== HNRNPR Heterogeneous nuclear ribonucleoprotein R, Macaca fascicularis [A0A2K5WY29] ==

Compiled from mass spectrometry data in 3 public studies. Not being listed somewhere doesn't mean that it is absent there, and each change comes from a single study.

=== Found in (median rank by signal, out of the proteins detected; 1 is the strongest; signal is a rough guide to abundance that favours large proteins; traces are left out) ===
- cerebral cortex [rank 650 of 5300 (1 study)]
- spinal cord [rank 1200 of 5200 (1 study)]
- liver [rank 1900 of 4300 (1 study)]

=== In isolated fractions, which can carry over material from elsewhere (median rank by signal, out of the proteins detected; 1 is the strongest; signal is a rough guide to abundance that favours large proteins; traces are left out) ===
- cerebral cortex, synaptosomes [rank 2400 of 7900 (1 study)]